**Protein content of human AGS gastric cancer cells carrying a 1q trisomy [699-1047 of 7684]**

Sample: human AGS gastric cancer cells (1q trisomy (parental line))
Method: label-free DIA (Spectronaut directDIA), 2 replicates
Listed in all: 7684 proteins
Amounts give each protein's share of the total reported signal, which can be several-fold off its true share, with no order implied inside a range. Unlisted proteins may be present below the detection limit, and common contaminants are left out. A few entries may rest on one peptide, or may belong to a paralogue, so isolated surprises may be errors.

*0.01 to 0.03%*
ABCE1 (ATP-binding cassette sub-family E member 1); ABRACL (Costars family protein ABRACL); ACADVL (Very long-chain specific acyl-CoA dehydrogenase, mitochondrial); ACAT2 (Acetyl-CoA acetyltransferase, cytosolic); ACIN1 (Apoptotic chromatin condensation inducer in the nucleus); ACO2 (Aconitate hydratase, mitochondrial); ACSL3 (Fatty acid CoA ligase Acsl3); ACTBL2 (Beta-actin-like protein 2); ACTR1A (Alpha-centractin); ADAM9 (Disintegrin and metalloproteinase domain-containing protein 9).
ADAR (Double-stranded RNA-specific adenosine deaminase); AIMP1 (Aminoacyl tRNA synthase complex-interacting multifunctional protein 1); AK3 (GTP:AMP phosphotransferase AK3, mitochondrial); ALDH2 (Aldehyde dehydrogenase, mitochondrial); ANXA1 (Annexin A1); ANXA7 (Annexin A7); AP1G1 (AP-1 complex subunit gamma-1); AP2M1 (AP-2 complex subunit mu); AP2S1 (AP-2 complex subunit sigma); ARHGAP1 (Rho GTPase-activating protein 1).
ARPC1A (Actin-related protein 2/3 complex subunit 1A); ARPC5L (Actin-related protein 2/3 complex subunit 5-like protein); ASPHD1 (Aspartate beta-hydroxylase domain-containing protein 1); ATAD3A (ATPase family AAA domain-containing protein 3A); ATP11A (Phospholipid-transporting ATPase IH); ATP1B1 (Sodium/potassium-transporting ATPase subunit beta-1); ATP5F1C (ATP synthase F(1) complex subunit gamma, mitochondrial); ATP5PO (ATP synthase peripheral stalk subunit OSCP, mitochondrial); ATP6V0D1 (V-type proton ATPase subunit d 1); ATP6V1B2 (V-type proton ATPase subunit B, brain isoform).
ATXN2L (Ataxin-2-like protein); B2M (Beta-2-microglobulin); BCAM (Basal cell adhesion molecule); BCAP31 (B-cell receptor-associated protein 31); BLTP3A (Bridge-like lipid transfer protein family member 3A); BLVRA (Biliverdin reductase A); BUB3 (Mitotic checkpoint protein BUB3); CACYBP (Calcyclin-binding protein); CAD (Multifunctional protein CAD); CALD1 (Caldesmon).
CAPRIN1 (Caprin-1); CARHSP1 (Calcium-regulated heat-stable protein 1); CAT (Catalase); CBX1 (Chromobox protein homolog 1); CD151 (CD151 antigen); CD55 (Complement decay-accelerating factor); CDC27 (Cell division cycle protein 27 homolog); CDV3 (Protein CDV3 homolog); CHD4 (Chromodomain-helicase-DNA-binding protein 4); CIAPIN1 (Anamorsin).
CISD2 (CDGSH iron-sulfur domain-containing protein 2); CKAP4 (Cytoskeleton-associated protein 4); CLTA (Clathrin light chain A); CNDP2 (Cytosolic non-specific dipeptidase); COPG2 (Coatomer subunit gamma-2); CORO1C (Coronin-1C); COX6B1 (Cytochrome c oxidase subunit 6B1); COX6C (Cytochrome c oxidase subunit 6C); COX7C (Cytochrome c oxidase subunit 7C, mitochondrial); CPD (Carboxypeptidase D).
CPNE3 (Copine-3); CPNE8 (Copine-8); CPOX (Oxygen-dependent coproporphyrinogen-III oxidase, mitochondrial); CSDE1 (Cold shock domain-containing protein E1); CTBP1 (C-terminal-binding protein 1); CTSB (Cathepsin B); CYP2S1 (Cytochrome P450 2S1); CYRIB (CYFIP-related Rac1 interactor B); DARS2 (Aspartate--tRNA ligase, mitochondrial); DBNL (Drebrin-like protein).
DCTPP1 (dCTP pyrophosphatase 1); DDAH1 (N(G),N(G)-dimethylarginine dimethylaminohydrolase 1); DDX1 (ATP-dependent RNA helicase DDX1); DDX27 (Probable ATP-dependent RNA helicase DDX27); DDX42 (ATP-dependent RNA helicase DDX42); DDX6 (Probable ATP-dependent RNA helicase DDX6); DEK (Protein DEK); DHCR24 (Delta(24)-sterol reductase); DIAPH1 (Protein diaphanous homolog 1); DLAT (Dihydrolipoyllysine-residue acetyltransferase component of pyruvate dehydrogenase complex, mitochondrial).
DNAJA1 (DnaJ homolog subfamily A member 1); DNAJA2 (DnaJ homolog subfamily A member 2); DNAJB1 (DnaJ homolog subfamily B member 1); DNAJB11 (DnaJ homolog subfamily B member 11); DNM1L (Dynamin-1-like protein); DNM2 (Dynamin-2); DPH6 (Diphthine--ammonia ligase); DSG2 (Desmoglein-2); DYNC1LI2 (Cytoplasmic dynein 1 light intermediate chain 2); DYNLL1 (Dynein light chain 1, cytoplasmic).
ECI1 (Enoyl-CoA delta isomerase 1, mitochondrial); EDC4 (Enhancer of mRNA-decapping protein 4); EDF1 (Endothelial differentiation-related factor 1); EEF1E1 (Eukaryotic translation elongation factor 1 epsilon-1); EIF1 (Eukaryotic translation initiation factor 1); EIF1AY (Eukaryotic translation initiation factor 1A, Y-chromosomal); EIF2A (Eukaryotic translation initiation factor 2A); EIF3F (Eukaryotic translation initiation factor 3 subunit F); EIF3G (Eukaryotic translation initiation factor 3 subunit G); EIF3I (Eukaryotic translation initiation factor 3 subunit I).
EIF3L (Eukaryotic translation initiation factor 3 subunit L); EIF4A3 (Eukaryotic initiation factor 4A-III); EIF4E (Eukaryotic translation initiation factor 4E); EMG1 (Ribosomal RNA small subunit methyltransferase NEP1); EML2 (Echinoderm microtubule-associated protein-like 2); EPHA2 (Ephrin type-A receptor 2); ETHE1 (Persulfide dioxygenase ETHE1, mitochondrial); FAM162A (Protein FAM162A); FAM98C (Protein FAM98C); FDXR (NADPH:adrenodoxin oxidoreductase, mitochondrial).
FH (Fumarate hydratase, mitochondrial); FKBP2 (Peptidyl-prolyl cis-trans isomerase FKBP2); FKBP4 (Peptidyl-prolyl cis-trans isomerase FKBP4); FKBP9 (Peptidyl-prolyl cis-trans isomerase FKBP9); GALNT2 (Polypeptide N-acetylgalactosaminyltransferase 2); GARS1 (Glycine--tRNA ligase); GBA1 (Lysosomal acid glucosylceramidase); GCN1 (Stalled ribosome sensor GCN1); GFPT2 (Glutamine--fructose-6-phosphate aminotransferase [isomerizing] 2); GIGYF2 (GRB10-interacting GYF protein 2).
GIPC1 (PDZ domain-containing protein GIPC1); GLOD4 (Glyoxalase domain-containing protein 4); GLRX3 (Glutaredoxin-3); GMDS (GDP-mannose 4,6 dehydratase); GNAI3 (Guanine nucleotide-binding protein G(i) subunit alpha-3); GNAS (Guanine nucleotide-binding protein G(s) subunit alpha isoforms short); GOT1 (Aspartate aminotransferase, cytoplasmic); GRWD1 (Glutamate-rich WD repeat-containing protein 1); GSTM1 (Glutathione S-transferase Mu 1); HARS1 (Histidine--tRNA ligase, cytoplasmic).
HDGFL2 (Hepatoma-derived growth factor-related protein 2); HELZ2 (3'-5' exoribonuclease HELZ2); HLA-A (HLA class I histocompatibility antigen, A alpha chain); HNRNPAB (Heterogeneous nuclear ribonucleoprotein A/B); HNRNPH3 (Heterogeneous nuclear ribonucleoprotein H3); HNRNPLL (Heterogeneous nuclear ribonucleoprotein L-like); HNRNPUL1 (Heterogeneous nuclear ribonucleoprotein U-like protein 1); HSD17B10 (3-hydroxyacyl-CoA dehydrogenase type-2); HSP90AB4P (Putative heat shock protein HSP 90-beta 4); HSPBP1 (Hsp70-binding protein 1).
IARS2 (Isoleucine--tRNA ligase, mitochondrial); IDE (Insulin-degrading enzyme); IDH2 (Isocitrate dehydrogenase [NADP], mitochondrial); IMMT (MICOS complex subunit MIC60); IPO9 (Importin-9); JUP (Junction plakoglobin); KARS1 (Lysine--tRNA ligase); KIF22 (Kinesin-like protein KIF22); KIF5B (Kinesin-1 heavy chain); KPNA2 (Importin subunit alpha-1).
KPNA3 (Importin subunit alpha-4); LAP3 (Cytosol aminopeptidase); LSM3 (U6 snRNA-associated Sm-like protein LSm3); LSR (Lipolysis-stimulated lipoprotein receptor); LTA4H (Leukotriene A-4 hydrolase); MAN2C1 (Alpha-mannosidase 2C1); MARCKS (Myristoylated alanine-rich C-kinase substrate); MARCKSL1 (MARCKS-related protein); MAVS (Mitochondrial antiviral-signaling protein); MBOAT7 (Membrane-bound acylglycerophosphatidylinositol O-acyltransferase MBOAT7).
MCM2 (DNA replication licensing factor MCM2); MCM3 (DNA replication licensing factor MCM3); MCM4 (DNA replication licensing factor MCM4); MCM5 (DNA replication licensing factor MCM5); MCM7 (DNA replication licensing factor MCM7); MESD (LRP chaperone MESD); MGST3 (Glutathione S-transferase 3, mitochondrial); MOB1B/MOB1A (MOB kinase activator 1B); MOGS (Mannosyl-oligosaccharide glucosidase); MPDU1 (Mannose-P-dolichol utilization defect 1 protein).
MRE11 (Double-strand break repair protein MRE11); MSH6 (DNA mismatch repair protein Msh6); MTCH2 (Mitochondrial carrier homolog 2); MTREX (Exosome RNA helicase MTR4); MYBBP1A (Myb-binding protein 1A); MYDGF (Myeloid-derived growth factor); MYH11 (Myosin-11); MYO1C (Unconventional myosin-Ic); NAA15 (N-alpha-acetyltransferase 15, NatA auxiliary subunit); NARS1 (Asparagine--tRNA ligase, cytoplasmic).
NFKB2 (Nuclear factor NF-kappa-B p100 subunit); NHERF1 (Na(+)/H(+) exchange regulatory cofactor NHE-RF1); NOMO2 (BOS complex subunit NOMO2); NOP2 (28S rRNA (cytosine(4447)-C(5))-methyltransferase); NOP56 (Nucleolar protein 56); NOSIP (Nitric oxide synthase-interacting protein); NPC2 (NPC intracellular cholesterol transporter 2); NSUN2 (RNA cytosine C(5)-methyltransferase NSUN2); NUDT10/NUDT11 (Diphosphoinositol polyphosphate phosphohydrolase 3-alpha); NUP93 (Nuclear pore complex protein Nup93).
OGDH (2-oxoglutarate dehydrogenase complex component E1); OSTF1 (Osteoclast-stimulating factor 1); OTUB1 (Ubiquitin thioesterase OTUB1); OXSR1 (Serine/threonine-protein kinase OSR1); PABPN1 (Polyadenylate-binding protein 2); PAFAH1B1 (Platelet-activating factor acetylhydrolase IB subunit beta); PARD6B (Partitioning defective 6 homolog beta); PARP1 (Poly [ADP-ribose] polymerase 1); PCMT1 (Protein-L-isoaspartate(D-aspartate) O-methyltransferase); PCNP (PEST proteolytic signal-containing nuclear protein).
PDHB (Pyruvate dehydrogenase E1 component subunit beta, mitochondrial); PDLIM5 (PDZ and LIM domain protein 5); PDLIM7 (PDZ and LIM domain protein 7); PDXDC1 (Pyridoxal-dependent decarboxylase domain-containing protein 1); PEPD (Xaa-Pro dipeptidase); PFKL (ATP-dependent 6-phosphofructokinase, liver type); PGAM5 (Serine/threonine-protein phosphatase PGAM5, mitochondrial); PGRMC1 (Membrane-associated progesterone receptor component 1); PLBD1 (Phospholipase B-like 1); PLIN3 (Perilipin-3).
PLP2 (Proteolipid protein 2); PLS1 (Plastin-1); PODXL (Podocalyxin); POR (NADPH--cytochrome P450 reductase); PPP1CB (Serine/threonine-protein phosphatase PP1-beta catalytic subunit); PPP3CA (Protein phosphatase 3 catalytic subunit alpha); PPP4C (Serine/threonine-protein phosphatase 4 catalytic subunit); PREP (Prolyl endopeptidase); PRMT5 (Protein arginine N-methyltransferase 5); PRPF8 (Pre-mRNA-processing-splicing factor 8).
PRPS2 (Ribose-phosphate pyrophosphokinase 2); PSAP (Prosaposin); PSMA3 (Proteasome subunit alpha type-3); PSMB4 (Proteasome subunit beta type-4); PSMB7 (Proteasome subunit beta type-7); PSMC5 (26S proteasome regulatory subunit 8); PSMD1 (26S proteasome non-ATPase regulatory subunit 1); PSMD13 (26S proteasome non-ATPase regulatory subunit 13); PSMD14 (26S proteasome non-ATPase regulatory subunit 14); PSMD2 (26S proteasome non-ATPase regulatory subunit 2).
PSMD3 (26S proteasome non-ATPase regulatory subunit 3); PSMD6 (26S proteasome non-ATPase regulatory subunit 6); PSMD7 (26S proteasome non-ATPase regulatory subunit 7); PSME3 (Proteasome activator complex subunit 3); PSPC1 (Paraspeckle component 1); PTMS (Parathymosin); PTPA (Serine/threonine-protein phosphatase 2A activator); RAB14 (Ras-related protein Rab-14); RAB6B (Ras-related protein Rab-6B); RANGAP1 (Ran GTPase-activating protein 1).
RBM10 (RNA-binding protein 10); RBM12 (RNA-binding protein 12); RBM3 (RNA-binding protein 3); RBM4B (RNA-binding protein 4B); RBM8A (RNA-binding protein 8A); RHPN2 (Rhophilin-2); RIC8A (Chaperone Ric-8A); RPL37A (Large ribosomal subunit protein eL43); RRP1 (Ribosomal RNA processing protein 1 homolog A); RSU1 (Ras suppressor protein 1).
RTCB (RNA-splicing ligase RtcB homolog); RTRAF (RNA transcription, translation and transport factor protein); RUVBL1 (RuvB-like 1); RUVBL2 (RuvB-like 2); SAFB (Scaffold attachment factor B1); SAR1A (Small COPII coat GTPase SAR1A); SEC11A (Signal peptidase complex catalytic subunit SEC11A); SEC23A (Protein transport protein Sec23A); SEC24C (Protein transport protein Sec24C); SEC31A (Protein transport protein Sec31A).
SEC61B (Protein transport protein Sec61 subunit beta); SEPHS2 (Selenide, water dikinase 2); SEPTIN7 (Septin-7); SERPINB1 (Leukocyte elastase inhibitor); SERPINB8 (Serpin B8); SF1 (Splicing factor 1); SF3B6 (Splicing factor 3B subunit 6); SKIC2 (Superkiller complex protein 2); SLC25A11 (Mitochondrial 2-oxoglutarate/malate carrier protein); SLC25A4 (ADP/ATP translocase 1).
SLC7A11 (Cystine/glutamate transporter); SLIRP (SRA stem-loop-interacting RNA-binding protein, mitochondrial); SLTM (SAFB-like transcription modulator); SNRNP200 (U5 small nuclear ribonucleoprotein 200 kDa helicase); SNRPA (U1 small nuclear ribonucleoprotein A); SNRPA1 (U2 small nuclear ribonucleoprotein A'); SNRPD1 (Small nuclear ribonucleoprotein Sm D1); SNRPE (Small nuclear ribonucleoprotein E); SNX12 (Sorting nexin-12); SNX2 (Sorting nexin-2).
SNX3 (Sorting nexin-3); SPIN1 (Spindlin-1); SPTLC3 (Serine palmitoyltransferase 3); SRP68 (Signal recognition particle subunit SRP68); SRP9 (Signal recognition particle 9 kDa protein); SRRT (Serrate RNA effector molecule homolog); SSR1 (Translocon-associated protein subunit alpha); STOML2 (Stomatin-like protein 2, mitochondrial); STRAP (Serine-threonine kinase receptor-associated protein); STT3A (Dolichyl-diphosphooligosaccharide--protein glycosyltransferase subunit STT3A).
STT3B (Dolichyl-diphosphooligosaccharide--protein glycosyltransferase subunit STT3B); SUCLG1 (Succinate--CoA ligase [ADP/GDP-forming] subunit alpha, mitochondrial); SYNGR2 (Synaptogyrin-2); SYPL1 (Synaptophysin-like protein 1); TARDBP (TAR DNA-binding protein 43); TAX1BP3 (Tax1-binding protein 3); TBCB (Tubulin-folding cofactor B); TCEA1 (Transcription elongation factor A protein 1); TCERG1 (Transcription elongation regulator 1); TEC (Tyrosine-protein kinase Tec).
TES (Testin); TFRC (Transferrin receptor protein 1); TIA1 (Cytotoxic granule associated RNA binding protein TIA1); TJP1 (Tight junction protein 1); TM9SF3 (Transmembrane 9 superfamily member 3); TMED10 (Transmembrane emp24 domain-containing protein 10); TMEM179B (Transmembrane protein 179B); TMEM33 (Transmembrane protein 33); TMOD3 (Tropomodulin-3); TMX1 (Thioredoxin-related transmembrane protein 1).
TNPO1 (Transportin-1); TOMM22 (Mitochondrial import receptor subunit TOM22 homolog); TOMM40 (Mitochondrial import receptor subunit TOM40 homolog); TOP2A (DNA topoisomerase 2-alpha); TPR (Nucleoprotein TPR); TRAP1 (Heat shock protein 75 kDa, mitochondrial); TRMT112 (Multifunctional methyltransferase subunit TRM112-like protein); TSN (Translin); TSPAN10 (Tetraspanin-10); TSPAN8 (Tetraspanin-8).
TSPO (Translocator protein); TTLL12 (Tubulin--tyrosine ligase-like protein 12); TUBB3 (Tubulin beta-3 chain); TWF1 (Twinfilin-1); TXNDC12 (Thioredoxin domain-containing protein 12); TXNDC17 (Thioredoxin domain-containing protein 17); U2SURP (U2 snRNP-associated SURP motif-containing protein); UBE2M (NEDD8-conjugating enzyme Ubc12); UBE2O ((E3-independent) E2 ubiquitin-conjugating enzyme); UBL5 (Ubiquitin-like protein 5).
UBQLN1 (Ubiquilin-1); UFM1 (Ubiquitin-fold modifier 1); UGGT1 (UDP-glucose:glycoprotein glucosyltransferase 1); UGT1A6 (UDP-glucuronosyltransferase 1A6); UPF1 (Regulator of nonsense transcripts 1); UQCRC1 (Cytochrome b-c1 complex subunit 1, mitochondrial); UQCRFS1 (Cytochrome b-c1 complex subunit Rieske, mitochondrial); USO1 (General vesicular transport factor p115); VAPA (Vesicle-associated membrane protein-associated protein A); VARS1 (Valine--tRNA ligase).
VDAC3 (Non-selective voltage-gated ion channel VDAC3); VPS13C (Intermembrane lipid transfer protein VPS13C); VPS26A (Vacuolar protein sorting-associated protein 26A); VRK1 (Serine/threonine-protein kinase VRK1); WDR77 (Methylosome protein WDR77); XPNPEP1 (Xaa-Pro aminopeptidase 1); XRN2 (5'-3' exoribonuclease 2); YARS1 (Tyrosine--tRNA ligase, cytoplasmic); YBX3 (Y-box-binding protein 3).